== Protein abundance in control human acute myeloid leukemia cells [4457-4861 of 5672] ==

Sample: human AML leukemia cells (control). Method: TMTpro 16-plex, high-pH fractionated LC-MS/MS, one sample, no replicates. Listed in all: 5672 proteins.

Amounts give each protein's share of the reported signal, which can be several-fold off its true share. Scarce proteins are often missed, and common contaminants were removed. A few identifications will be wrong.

• AT rich interactive domain 4A (RBP1-like), isoform CRA_a (ARID4A) | 30 ppm
• Deoxyribonuclease II (C0LQF2) | 30 ppm
• CXXC-type zinc finger protein 1 (CXXC1) | 30 ppm
• Phosphatidylserine synthase (PTDSS2) | 30 ppm
• UBE2C protein (UBE2C) | 30 ppm
• Vacuolar protein-sorting-associated protein 25 (VPS25) | 30 ppm
• F-box and leucine-rich repeat protein 11, isoform CRA_a (KDM2A) | 30 ppm
• Polyamine-transporting ATPase 13A3 (ATP13A3) | 30 ppm
• N(6)-adenosine-methyltransferase non-catalytic subunit METTL14 (METTL14) | 30 ppm
• cDNA FLJ38437 fis, clone FEBRA2016572, highly similar to Membralin (B3KTL0) | 30 ppm
• Rho GTPase-activating protein 44 (ARHGAP44) | 30 ppm
• Dehydrogenase/reductase SDR family member 7 (DHRS7) | 30 ppm
• Mitochondrial tRNA-specific 2-thiouridylase 1 (TRMU) | 30 ppm
• Interferon-induced protein with tetratricopeptide repeats 5 (IFIT5) | 30 ppm
• Chromobox homolog 4 (Pc class homolog, Drosophila), isoform CRA_a (CBX4) | 30 ppm
• Zinc finger, CCHC domain containing 7, isoform CRA_b (ZCCHC7) | 30 ppm
• Annexin (B4DQE1) | 30 ppm
• Serine/threonine-protein phosphatase 2B catalytic subunit gamma isoform (PPP3CC) | 30 ppm
• Rap guanine nucleotide exchange factor 1 (RAPGEF1) | 30 ppm
• Testicular secretory protein Li 9 (A0A140VK09) | 30 ppm
• PHD finger protein 20-like protein 1 (PHF20L1) | 30 ppm
• Alpha/beta hydrolase domain-containing protein 17A (ABHD17A) | 30 ppm
• R3H and coiled-coil domain-containing protein 1 (R3HCC1) | 30 ppm
• cDNA FLJ51936, highly similar to Nef-associated factor 1 (B7Z5B0) | 29 ppm
• Hexosyltransferase (CHPF2) | 29 ppm
• Activating transcription factor 7 interacting protein, isoform CRA_a (ATF7IP) | 29 ppm
• Inactive tyrosine-protein kinase PRAG1 (PRAG1) | 29 ppm
• COMM domain-containing protein (A0A2R8Y600) | 29 ppm
• Cytochrome b-245 chaperone 1 (CYBC1) | 29 ppm
• GATOR2 complex protein WDR59 (WDR59) | 29 ppm
• Katanin p60 ATPase-containing subunit A1 (KATNA1) | 29 ppm
• Protein CREG1 (CREG1) | 29 ppm
• cDNA FLJ14631 fis, clone NT2RP2000660, highly similar to Homo sapiens fidgetin-like 1 (FIGNL1), mRNA (B3KNH6) | 29 ppm
• Disintegrin and metalloproteinase domain-containing protein 9 (ADAM9) | 29 ppm
• EMILIN-2 (EMILIN2) | 29 ppm
• Diphosphoinositol polyphosphate phosphohydrolase 2 (NUDT4) | 29 ppm
• Tubulin beta-4A chain (TUBB4A) | 29 ppm
• CEP192 protein (CEP192) | 29 ppm
• ADP-ribosylation factor GTPase-activating protein 3 (ARFGAP3) | 29 ppm
• Distal membrane-arm assembly complex protein 2 (B4DNR0) | 29 ppm
• Cytochrome b-c1 complex subunit 9 (UQCR10) | 29 ppm
• Protein FAM76B (FAM76B) | 29 ppm
• DNA polymerase epsilon subunit 4 (POLE4) | 29 ppm
• cDNA FLJ51950, highly similar to Homo sapiens src family associated phosphoprotein 2 (SCAP2), mRNA (B7Z5N4) | 29 ppm
• Kelch-like protein 36 (KLHL36) | 29 ppm
• Calpain small subunit 1 (CAPNS1) | 29 ppm
• Plexin-C1 (PLXNC1) | 29 ppm
• E3 ubiquitin-protein ligase RNF220 (RNF220) | 29 ppm
• Nuclear distribution protein nudE homolog 1 (NDE1) | 29 ppm
• CCR4-NOT transcription complex, subunit 4, isoform CRA_a (CNOT4) | 29 ppm
• cDNA, FLJ96811, highly similar to Homo sapiens G patch domain containing 1 (GPATC1), mRNA (B2RDX4) | 29 ppm
• Cytosolic iron-sulfur assembly component 3 (CIAO3) | 29 ppm
• Major facilitator superfamily domain-containing protein 10 (MFSD10) | 29 ppm
• Nascent polypeptide-associated complex subunit alpha-2 (NACA2) | 29 ppm
• Epididymis secretory sperm binding protein (A0A384MEH9) | 29 ppm
• U6 snRNA-associated Sm-like protein LSm5 (LSM5) | 29 ppm
• Phosphatase and actin regulator (B7Z339) | 29 ppm
• 8-oxo-dGDP phosphatase NUDT18 (NUDT18) | 29 ppm
• Ras-related protein Rap-2 (DKFZp547A0616) | 29 ppm
• Epididymis secretory protein Li 297 (HEL-S-297) | 29 ppm
• Tyrosine-protein kinase (JAK1) | 29 ppm
• Centromere protein C (CENPC) | 29 ppm
• Allograft inflammatory factor 1 (AIF1) | 29 ppm
• Transmembrane protein 161A (TMEM161A) | 29 ppm
• Small ribosomal subunit protein bS18m (MRPS18C) | 29 ppm
• Trinucleotide repeat-containing gene 6B protein (TNRC6B) | 29 ppm
• Rho GTPase-activating protein 11A (ARHGAP11A) | 28 ppm
• E3 ubiquitin-protein ligase XIAP (XIAP) | 28 ppm
• Phosphoprotein associated with glycosphingolipid-enriched microdomains 1 (PAG1) | 28 ppm
• Arrestin domain-containing protein 1 (ARRDC1) | 28 ppm
• Vacuole membrane protein 1 (VMP1) | 28 ppm
• Serine/threonine-protein phosphatase 2A 56 kDa regulatory subunit (Q7L7W2) | 28 ppm
• Myb-related protein B (MYBL2) | 28 ppm
• cDNA FLJ13562 fis, clone PLACE1008080, highly similar to Homo sapiens hexamethylene bis-acetamide inducible 1 (HEXIM1), mRNA (B3KN49) | 28 ppm
• Amyloid-beta A4 protein (APP) | 28 ppm
• Protein JTB (JTB) | 28 ppm
• Protein FAM32A (FAM32A) | 28 ppm
• PML-RARA-regulated adapter molecule 1 (PRAM1) | 28 ppm
• Translocon-associated protein subunit gamma (SSR3) | 28 ppm
• cDNA FLJ56521, highly similar to Homo sapiens transcription termination factor, RNA polymerase I (TTF1), mRNA (B4DZG2) | 28 ppm
• Chromosome 1 open reading frame 121, isoform CRA_b (C1orf121) | 28 ppm
• FHF complex subunit HOOK-interacting protein 2B (FHIP2B) | 28 ppm
• Gamma-tubulin complex component 5 (TUBGCP5) | 28 ppm
• Pre-mRNA-splicing factor SYF2 (SYF2) | 28 ppm
• ER degradation-enhancing alpha-mannosidase-like protein 1 (EDEM1) | 28 ppm
• HAUS augmin-like complex subunit 8 (HAUS8) | 28 ppm
• Carbohydrate sulfotransferase 13 (CHST13) | 28 ppm
• Phospholipid-transporting ATPase (ATP11C) | 28 ppm
• Trafficking protein particle complex subunit 13 (TRAPPC13) | 28 ppm
• Peptide chain release factor 1-like, mitochondrial (MTRF1L) | 28 ppm
• cDNA FLJ59828, highly similar to Regulator of G-protein signaling 19 (B4DP94) | 28 ppm
• NADH dehydrogenase [ubiquinone] 1 beta subcomplex subunit 3 (NDUFB3) | 28 ppm
• cDNA FLJ60912, highly similar to Vinexin (B4DVR4) | 28 ppm
• Frataxin, mitochondrial (FXN) | 28 ppm
• C-terminal-binding protein 2 (CTBP2) | 28 ppm
• Transcription initiation factor TFIID subunit 9 (TAF9) | 28 ppm
• Intercellular adhesion molecule 2 (ICAM2) | 28 ppm
• rRNA methyltransferase 1, mitochondrial (MRM1) | 28 ppm
• Embigin (EMB) | 28 ppm
• Probable C-mannosyltransferase DPY19L1 (DPY19L1) | 28 ppm
• NPC intracellular cholesterol transporter 1 (NPC1) | 28 ppm
• Proton-coupled zinc antiporter SLC30A5 (SLC30A5) | 28 ppm
• Epididymis secretory sperm binding protein (A0A384MDN8) | 27 ppm
• cDNA FLJ41463 fis, clone BRSTN2017237 (B3KVU5) | 27 ppm
• PRELI domain containing protein 3B (PRELID3B) | 27 ppm
• Centrosomal protein of 290 kDa (CEP290) | 27 ppm
• Mitochondrial import receptor subunit TOM7 homolog (TOM7) | 27 ppm
• Neuronal calcium sensor 1 (NCS1) | 27 ppm
• TBC1 domain family member 10B (TBC1D10B) | 27 ppm
• Ras-related protein Rab-20 (RAB20) | 27 ppm
• Transcription factor Sp9 (SP9) | 27 ppm
• Chromosome 1 open reading frame 156, isoform CRA_a (C1orf156) | 27 ppm
• cDNA FLJ56386, highly similar to Heat shock 70 kDa protein 1L (B4DI54) | 27 ppm
• Lysine-specific demethylase 4A (KDM4A) | 27 ppm
• Signal recognition particle 19 kDa protein (SRP19) | 27 ppm
• Tetratricopeptide repeat protein 28 (TTC28) | 27 ppm
• FAST kinase domain-containing protein 3, mitochondrial (FASTKD3) | 27 ppm
• cDNA FLJ54018, highly similar to PDZ and LIM domain protein 5 (B7Z481) | 27 ppm
• Ganglioside-induced differentiation-associated protein 1 (GDAP1) | 27 ppm
• Tubulin alpha chain-like 3 (TUBAL3) | 27 ppm
• Transcriptional regulator protein Pur-beta (PURB) | 27 ppm
• Transducin-like enhancer protein 3 (TLE3) | 27 ppm
• Fucose mutarotase (FUOM) | 27 ppm
• Transmembrane protein 245 (TMEM245) | 27 ppm
• Protein ZNRD2 (ZNRD2) | 27 ppm
• cDNA FLJ58256, highly similar to Pogo transposable element with KRAB domain (B4DS22) | 27 ppm
• UBX domain-containing protein 2B (UBXN2B) | 27 ppm
• Ubiquitin carboxyl-terminal hydrolase MINDY-3 (MINDY3) | 27 ppm
• STE20-related kinase adapter protein alpha (STRADA) | 27 ppm
• RNA helicase (DHX35) | 27 ppm
• Ribosomal protein eS27-like (RPS27L) | 27 ppm
• F-BAR and double SH3 domains protein 2 (FCHSD2) | 27 ppm
• Probable ribosome biogenesis protein RLP24 (RSL24D1) | 27 ppm
• Histone H2B type 2-F (H2BC18) | 27 ppm
• Ran-binding protein 10 (RANBP10) | 27 ppm
• Actin-related protein 6 (ACTR6) | 27 ppm
• LRP chaperone MESD (MESD) | 27 ppm
• cDNA, FLJ95770 (B2RBY7) | 27 ppm
• Low affinity immunoglobulin gamma Fc region receptor II-a (FCGR2A) | 27 ppm
• 1-acyl-sn-glycerol-3-phosphate acyltransferase gamma (AGPAT3) | 27 ppm
• AKAP13 (AKAP13) | 27 ppm
• GPI-anchor transamidase (PIGK) | 27 ppm
• Pleckstrin homology domain-containing family M member 2 (PLEKHM2) | 27 ppm
• Mediator of RNA polymerase II transcription subunit 18 (MED18) | 27 ppm
• 3-ketodihydrosphingosine reductase (KDSR) | 26 ppm
• DNA-directed RNA polymerase II subunit GRINL1A (GCOM1) | 26 ppm
• Ninjurin-1 (NINJ1) | 26 ppm
• E3 SUMO-protein ligase PIAS2 (PIAS2) | 26 ppm
• Biogenesis of lysosome-related organelles complex 1 subunit 2 (BLOC1S2) | 26 ppm
• COMM domain-containing protein 9 (COMMD9) | 26 ppm
• Intercellular adhesion molecule 5 (ICAM5) | 26 ppm
• Lymphocyte cytosolic protein 2 (LCP2) | 26 ppm
• Alpha-1,3/1,6-mannosyltransferase ALG2 (ALG2) | 26 ppm
• LIM domain kinase 2 (LIMK2) | 26 ppm
• Baculoviral IAP repeat-containing protein 5 (BIRC5) | 26 ppm
• Zinc finger and BTB domain-containing protein 2 (ZBTB2) | 26 ppm
• CTD (Carboxy-terminal domain, RNA polymerase II, polypeptide A) small phosphatase like 2, isoform CRA_a (CTDSPL2) | 26 ppm
• Non-specific serine/threonine protein kinase (MAP4K5) | 26 ppm
• Nuclear receptor subfamily 2 group C member 2 (NR2C2) | 26 ppm
• Dehydrogenase/reductase SDR family member 6 (BDH2) | 26 ppm
• Cytochrome c oxidase subunit 6B1 (COX6B1) | 26 ppm
• cDNA FLJ75589, highly similar to Homo sapiens mutS homolog 3 (E. coli) (MSH3), mRNA (A8K1E1) | 26 ppm
• Integral membrane protein GPR180 (GPR180) | 26 ppm
• U5 small nuclear ribonucleoprotein TSSC4 (TSSC4) | 26 ppm
• RNA/RNP complex-1-interacting phosphatase (DUSP11) | 26 ppm
• Tetraspanin (CD81) | 26 ppm
• Cap-specific mRNA (nucleoside-2'-O-)-methyltransferase 1 (CMTR1) | 26 ppm
• cDNA FLJ32517 fis, clone SMINT1000117, highly similar to Pyruvate dehydrogenase (lipoamide)-phosphatase 1 (B3KPZ7) | 26 ppm
• Protein ARV1 (ARV1) | 26 ppm
• ARHGAP19 (ARHGAP19) | 26 ppm
• Small ribosomal subunit protein mS37 (CHCHD1) | 26 ppm
• tRNA-dihydrouridine(16/17) synthase [NAD(P)(+)]-like (DUS1L) | 26 ppm
• Ribokinase (RBKS) | 26 ppm
• 6-phosphofructo-2-kinase/fructose-2,6-bisphosphatase 3 (PFKFB3) | 26 ppm
• Complement factor D (DF) | 26 ppm
• Runt-related transcription factor 1 (RUNX1) | 26 ppm
• 3-keto-steroid reductase/17-beta-hydroxysteroid dehydrogenase 7 (HSD17B7) | 26 ppm
• TIMELESS-interacting protein (TIPIN) | 26 ppm
• Ran-binding protein 6 (RANBP6) | 26 ppm
• Dynein light chain Tctex-type 1 (DYNLT1) | 26 ppm
• Mitotic deacetylase-associated SANT domain protein (MIDEAS) | 26 ppm
• Beta-2-glycoprotein 1 (B4DPN0) | 26 ppm
• Mitogen-activated protein kinase kinase kinase 2 (MAP3K2) | 26 ppm
• Tetraspanin (CD151) | 26 ppm
• Ubiquitin carboxyl-terminal hydrolase 25 (USP25) | 26 ppm
• S1 RNA-binding domain-containing protein 1 (SRBD1) | 26 ppm
• Ras-related protein Rab (B2R7I9) | 26 ppm
• HLA class I histocompatibility antigen, B alpha chain (HLA-B) | 25 ppm
• Small ribosomal subunit protein bS16m (MRPS16) | 25 ppm
• BUD13 homolog (BUD13) | 25 ppm
• tRNA methyltransferase 10 homolog A (TRMT10A) | 25 ppm
• NEDD8-MDP1 readthrough (NEDD8-MDP1) | 25 ppm
• Nurim (NRM) | 25 ppm
• Translation machinery-associated protein 16 (TMA16) | 25 ppm
• ADP-ribosyl cyclase/cyclic ADP-ribose hydrolase 2 (BST1) | 25 ppm
• cDNA FLJ54020, highly similar to Heterogeneous nuclear ribonucleoprotein U (B4DLR3) | 25 ppm
• Cysteine and glycine-rich protein 2 (CSRP2) | 25 ppm
• LIX1-like protein (LIX1L) | 25 ppm
• ZNF644 protein (ZNF644) | 25 ppm
• Type 1 phosphatidylinositol 4,5-bisphosphate 4-phosphatase (PIP4P1) | 25 ppm
• Pyrin (MEFV) | 25 ppm
• C14orf102 protein (C14orf102) | 25 ppm
• Carboxypeptidase Q (PGCP) | 25 ppm
• Biogenesis of lysosome-related organelles complex 1 subunit 3 (BLOC1S3) | 25 ppm
• Cytokine receptor-like factor 3 (CRLF3) | 25 ppm
• Splicing factor ESS-2 homolog (ESS2) | 25 ppm
• KIAA0863 protein, isoform CRA_a (KIAA0863) | 25 ppm
• Formylglycine-generating enzyme (SUMF1) | 25 ppm
• Threonylcarbamoyl-AMP synthase (YRDC) | 25 ppm
• ELMO domain-containing protein 2 (ELMOD2) | 25 ppm
• GTP binding protein 2, isoform CRA_a (GTPBP2) | 25 ppm
• UDP-N-acetylhexosamine pyrophosphorylase-like protein 1 (UAP1L1) | 25 ppm
• Transcription factor Sp3 (SP3) | 25 ppm
• Mothers against decapentaplegic homolog 5 (SMAD5) | 25 ppm
• Hepatocyte growth factor activator (HGFAC) | 25 ppm
• Leukocyte immunoglobulin-like receptor subfamily B member 4 (LILRB4) | 25 ppm
• Mitochondrial glutathione transporter SLC25A40 (SLC25A40) | 25 ppm
• Selenoprotein O (dJ402G11.5) | 25 ppm
• Signal peptide peptidase-like 2A (SPPL2A) | 25 ppm
• Pre-mRNA-splicing factor CWC25 homolog (CWC25) | 25 ppm
• Metal cation symporter ZIP14 (SLC39A14) | 25 ppm
• Insulin receptor substrate 2 (IRS2) | 25 ppm
• Non-histone chromosomal protein HMG-17 (HMGN2) | 25 ppm
• AP-5 complex subunit mu-1 (AP5M1) | 25 ppm
• cDNA FLJ76468, highly similar to Homo sapiens cullin 7 (CUL7), mRNA (A8K9U1) | 25 ppm
• Centrin-2 (CETN2) | 25 ppm
• Probable helicase senataxin (SETX) | 25 ppm
• All-trans-retinol 13,14-reductase (RETSAT) | 25 ppm
• Nucleic acid dioxygenase ALKBH1 (ALKBH1) | 25 ppm
• Beta-1,3-galactosyltransferase 6 (B3GALT6) | 25 ppm
• cDNA FLJ57776, highly similar to Transmembrane emp24 domain-containing protein 7 (B4E2C1) | 24 ppm
• Pyruvate kinase (PKM2) | 24 ppm
• V-type proton ATPase subunit F (ATP6V1F) | 24 ppm
• B-cell CLL/lymphoma 7 protein family member A (BCL7A) | 24 ppm
• Squalene monooxygenase (SQLE) | 24 ppm
• AGTRAP-BRAF fusion protein (D7RF68) | 24 ppm
• Myosin regulatory light chain (Q2F834) | 24 ppm
• Matrix metalloproteinase-14 (MMP14) | 24 ppm
• Ubiquitin-fold modifier 1 (UFM1) | 24 ppm
• E2F-associated phosphoprotein (EAPP) | 24 ppm
• EH domain-binding protein 1-like protein 1 (EHBP1L1) | 24 ppm
• Histone H1.2 (H1-2) | 24 ppm
• DNA-directed RNA polymerase II subunit GRINL1A, isoforms 4/5 (POLR2M) | 24 ppm
• Tumor protein p53-inducible protein 11 (TP53I11) | 24 ppm
• Centrosomal protein of 78 kDa (CEP78) | 24 ppm
• Trinucleotide repeat-containing gene 6A protein (TNRC6A) | 24 ppm
• Protein FAM53B (FAM53B) | 24 ppm
• Nuclear envelope pore membrane protein POM 121C (POM121C) | 24 ppm
• Mitochondrial fission regulator 1 (MTFR1) | 24 ppm
• Endoplasmic reticulum-Golgi intermediate compartment protein 1 (ERGIC1) | 24 ppm
• Programmed cell death protein 2-like (PDCD2L) | 24 ppm
• Leupaxin (LPXN) | 24 ppm
• Ubiquitin recognition factor in ER-associated degradation protein 1 (UFD1) | 24 ppm
• ATP synthase F(0) complex subunit j, mitochondrial (ATP5MJ) | 24 ppm
• Arylsulfatase A, isoform CRA_a (ARSA) | 24 ppm
• POTE ankyrin domain family member E (POTEE) | 24 ppm
• Deaminated glutathione amidase (NIT1) | 24 ppm
• cDNA FLJ77874, highly similar to Homo sapiens glycine C-acetyltransferase (2-amino-3-ketobutyrate coenzyme A ligase), mRNA (A8K228) | 24 ppm
• Large ribosomal subunit protein mL51 (MRPL51) | 24 ppm
• Calcium-transporting ATPase type 2C member 1 (ATP2C1) | 24 ppm
• MIF4G domain containing isoform 1 (MIF4GD) | 24 ppm
• Zinc finger SWIM domain-containing protein 8 (ZSWIM8) | 24 ppm
• Septin-10 (SEPTIN10) | 24 ppm
• Transmembrane anterior posterior transformation protein 1 homolog (TAPT1) | 24 ppm
• Histone H2A type 3 (H2AC25) | 24 ppm
• tRNA-splicing endonuclease subunit Sen34 (TSEN34) | 24 ppm
• (3R)-3-hydroxyacyl-CoA dehydrogenase (A0A1U9X7U8) | 24 ppm
• RB1-inducible coiled-coil protein 1 (RB1CC1) | 24 ppm
• Forkhead box protein J3 (FOXJ3) | 24 ppm
• Pannexin-1 (PANX1) | 23 ppm
• N-acetylglucosamine-1-phosphodiester alpha-N-acetylglucosaminidase (NAGPA) | 23 ppm
• Bis(monoacylglycero)phosphate synthase CLN5 (CLN5) | 23 ppm
• Family with sequence similarity 51, member A1, isoform CRA_a (FAM51A1) | 23 ppm
• Calcium-binding and coiled-coil domain-containing protein 2 (CALCOCO2) | 23 ppm
• Beta-centractin (ACTR1B) | 23 ppm
• Myomegalin (PDE4DIP) | 23 ppm
• FGGY_N domain-containing protein (A0A0B4J2A0) | 23 ppm
• Fibrosin-1-like protein (FBRSL1) | 23 ppm
• Cytochrome P450 20A1 (CYP20A1) | 23 ppm
• Glucose-induced degradation protein 4 homolog (GID4) | 23 ppm
• Ubiquitin carboxyl-terminal hydrolase (Q53H56) | 23 ppm
• Derlin (DERL1) | 23 ppm
• FAS-associated death domain protein (FADD) | 23 ppm
• BolA-like protein 1 (BOLA1) | 23 ppm
• CMP-sialic acid transporter (SLC35A1) | 23 ppm
• Sorting nexin-16 (SNX16) | 23 ppm
• Epididymis luminal protein 205 (HEL-205) | 23 ppm
• HCG1640809, isoform CRA_b (hCG_1640809) | 23 ppm
• RWD domain-containing protein 2B (RWDD2B) | 23 ppm
• Cyclin-L1 (CCNL1) | 23 ppm
• Major centromere autoantigen B (CENPB) | 23 ppm
• Cell cycle checkpoint control protein RAD9A (RAD9A) | 23 ppm
• Fanconi anemia group J protein (BRIP1) | 23 ppm
• Ankyrin repeat domain-containing protein 27 (ANKRD27) | 23 ppm
• Histone-lysine N-methyltransferase SMYD3 (SMYD3) | 23 ppm
• Sperm associated antigen 1, isoform CRA_b (SPAG1) | 23 ppm
• cDNA FLJ37362 fis, clone BRAMY2024004, highly similar to Splicing factor, arginine/serine-rich 16 (B3KSZ8) | 23 ppm
• [Histone H3]-trimethyl-L-lysine(4) demethylase (KDM5C) | 23 ppm
• Ras-related protein Rap-2c (RAP2C) | 23 ppm
• GATOR1 complex protein DEPDC5 (DEPDC5) | 23 ppm
• Inositol 1,4,5-trisphosphate receptor-interacting protein (ITPRIP) | 23 ppm
• Centromere protein H (CENPH) | 23 ppm
• Paroxysmal nonkinesiogenic dyskinesia, isoform CRA_a (PNKD) | 23 ppm
• PDZ and LIM domain protein 2 (PDLIM2) | 23 ppm
• S-adenosylmethionine decarboxylase proenzyme (AMD1) | 23 ppm
• Adenylyl cyclase-associated protein (CAP2) | 23 ppm
• Tetratricopeptide repeat protein 9C (TTC9C) | 23 ppm
• Receptor protein-tyrosine kinase (EPHB4) | 23 ppm
• Ubiquitin-conjugating enzyme E2 B (UBE2B) | 23 ppm
• NADP-dependent malic enzyme (ME1) | 23 ppm
• Vesicle transport protein GOT1B (GOLT1B) | 23 ppm
• RING-type E3 ubiquitin transferase (RAD18) | 22 ppm
• Borealin (CDCA8) | 22 ppm
• Sodium/hydrogen exchanger (B2RAH2) | 22 ppm
• Poly [ADP-ribose] polymerase (PARP10) | 22 ppm
• Polyadenylate-binding protein-interacting protein 2 (PAIP2) | 22 ppm
• Agmatine ureohydrolase (Agmatinase), isoform CRA_a (AGMAT) | 22 ppm
• MAP7 domain-containing protein 3 (MAP7D3) | 22 ppm
• cDNA FLJ76281, highly similar to Homo sapiens DnaJ (Hsp40) homolog, subfamily C, member 7 (DNAJC7), mRNA (A8K4T2) | 22 ppm
• 3'-5' exoribonuclease 1 (ERI1) | 22 ppm
• H(+)/Cl(-) exchange transporter 3 (CLCN3) | 22 ppm
• Inhibitor of growth protein 3 (ING3) | 22 ppm
• cDNA FLJ14643 fis, clone NT2RP2001597, weakly similar to RYANODINE RECEPTOR, CARDIAC MUSCLE (B3KNH9) | 22 ppm
• Ditrans,polycis-polyprenyl diphosphate synthase ((2E,6E)-farnesyldiphosphate specific) (B3KWI6) | 22 ppm
• Zinc finger HIT domain-containing protein 1 (ZNHIT1) | 22 ppm
• Deoxyhypusine hydroxylase (DOHH) | 22 ppm
• E3 ubiquitin-protein ligase TRIM11 (TRIM11) | 22 ppm
• DNA excision repair protein ERCC-6-like (ERCC6L) | 22 ppm
• G patch domain-containing protein 11 (GPATCH11) | 22 ppm
• cDNA FLJ14589 fis, clone NT2RM4001876, weakly similar to RAS SUPPRESSOR PROTEIN 1 (Q96SW8) | 22 ppm
• Methyltransferase-like 26 (METTL26) | 22 ppm
• Proline rich 11, isoform CRA_a (PRR11) | 22 ppm
• Inositol-3-phosphate synthase 1 (ISYNA1) | 22 ppm
• NEDD4-binding protein 1 (N4BP1) | 22 ppm
• Intraflagellar transport protein 122 homolog (IFT122) | 22 ppm
• NMDA receptor regulated 2, isoform CRA_b (NARG2) | 22 ppm
• WASH complex subunit 2C (WASHC2C) | 22 ppm
• HEBP2 protein (HEBP2) | 22 ppm
• Synaptophysin-like protein 1 (SYPL1) | 22 ppm
• Checkpoint protein (HUS1) | 22 ppm
• Bromodomain adjacent to zinc finger domain protein 2B (BAZ2B) | 22 ppm
• Jupiter microtubule associated homolog 1 (JPT1) | 22 ppm
• Transcriptional repressor NF-X1 (NFX1) | 22 ppm
• Tubulin-specific chaperone A (TBCA) | 22 ppm
• LIM domain transcription factor LMO4 (LMO4) | 22 ppm
• Ubiquitin-conjugating enzyme E2 variant 2 (UBE2V2) | 22 ppm
• RNA-binding protein PNO1 (B2R823) | 22 ppm
• Protein TMED8 (TMED8) | 22 ppm
• Kinesin light chain 4 (KLC4) | 22 ppm
• Xyloside xylosyltransferase 1 (XXYLT1) | 22 ppm
• Clathrin light chain A (CLTA) | 22 ppm
• Myosin-14 (MYH14) | 22 ppm
• COMM domain-containing protein 5 (COMMD5) | 22 ppm
• KIAA0100, isoform CRA_a (BLTP2) | 22 ppm
• Tyrosine-protein kinase receptor (Mprip-Ntrk1) | 22 ppm
• E3 ubiquitin-protein ligase MARCHF5 (MARCHF5) | 22 ppm
• SLAM family member 5 (CD84) | 21 ppm
• Pleckstrin homology domain-containing family O member 1 (PLEKHO1) | 21 ppm
• Hyccin (HYCC1) | 21 ppm
• cDNA FLJ31633 fis, clone NT2RI2003407, highly similar to Inner centromere protein (B3KPD3) | 21 ppm
• Leucine-rich alpha-2-glycoprotein (LRG1) | 21 ppm
• Tyrosine-protein phosphatase non-receptor type (A8K6H6) | 21 ppm
• N-acylethanolamine-hydrolyzing acid amidase (NAAA) | 21 ppm
• Epididymis secretory protein Li 303 (HEL-S-303) | 21 ppm
• DNA polymerase kappa (POLK) | 21 ppm
• WD repeat domain-containing protein 83 (WDR83) | 21 ppm
• Neurofibromin (NF1) | 21 ppm
• E3 ubiquitin-protein ligase RNF31 (RNF31) | 21 ppm
• Nuclear receptor coactivator 6 (NCOA6) | 21 ppm
• Consortin (CNST) | 21 ppm
• Mitogen-activated protein kinase (Q8NHX0) | 21 ppm
• R3H domain-containing protein 1 (R3HDM1) | 21 ppm
• Large ribosomal subunit protein uL4m (MRPL4) | 21 ppm
• Proteasome maturation protein (POMP) | 21 ppm
• Mediator of RNA polymerase II transcription subunit 4 (MED4) | 21 ppm
• Protein arginine N-methyltransferase (PRMT7) | 21 ppm
• U1 small nuclear ribonucleoprotein A (SNRPA) | 21 ppm
• Uncharacterized protein DKFZp686P17171 (DKFZp686P17171) | 21 ppm
• tRNA-uridine aminocarboxypropyltransferase 2 (DTWD2) | 21 ppm
• cDNA FLJ76447, highly similar to Homo sapiens cell division cycle associated 7-like (CDCA7L), mRNA (A8K8X5) | 21 ppm
• RNA binding motif single stranded interacting protein 1 isoform 1 (RBMS1) | 21 ppm
• GPN-loop GTPase 3 (GPN3) | 21 ppm
• Serine/threonine-protein kinase N2 (PKN2) | 21 ppm
• Sigma non-opioid intracellular receptor 1 (SIGMAR1) | 21 ppm
• Histone-lysine N-methyltransferase EHMT2 (EHMT2) | 21 ppm
• Zinc transporter 7 (SLC30A7) | 21 ppm
• Chromosome 3 open reading frame 38 isoform 1 (C3orf38) | 21 ppm
• cDNA FLJ59643, highly similar to Neutral alpha-glucosidase AB (B4DZ53) | 21 ppm
• Importin-13 (IPO13) | 21 ppm
• DNA fragmentation factor subunit alpha (DFFA) | 21 ppm
• Glycoprotein-N-acetylgalactosamine 3-beta-galactosyltransferase 1 (C1GALT1) | 21 ppm
• Leucine-rich repeat protein 1 (DKFZp686J1525) | 21 ppm
• Mitochondrial import inner membrane translocase subunit (TIMM8B) | 21 ppm
• Glutathione S-transferase C-terminal domain-containing protein (GSTCD) | 21 ppm
• RCC1 domain-containing protein 1 (RCCD1) | 21 ppm
• Phosphatidylcholine transfer protein (PCTP) | 21 ppm
• cDNA FLJ78425, highly similar to Homo sapiens zinc fingers and homeoboxes 1 (ZHX1), mRNA (A8K0G7) | 21 ppm
• Zinc finger protein 330 (Q53EN0) | 21 ppm
• cDNA FLJ35372 fis, clone SKMUS2001742, highly similar to Sarcoplasmic/endoplasmic reticulum calcium ATPase 1 (B3KS35) | 21 ppm
• Protein AF-10 (MLLT10) | 21 ppm
• Nuclear factor of-activated T-cells, cytoplasmic 3 (NFATC3) | 21 ppm
• BLOC-1-related complex subunit 6 (BORCS6) | 20 ppm
• Prostate tumor overexpressed gene 1, isoform CRA_i (PTOV1) | 20 ppm
• Lysophosphatidylserine lipase ABHD12 (ABHD12) | 20 ppm
• Pleckstrin homology domain-containing family G member 3 (PLEKHG3) | 20 ppm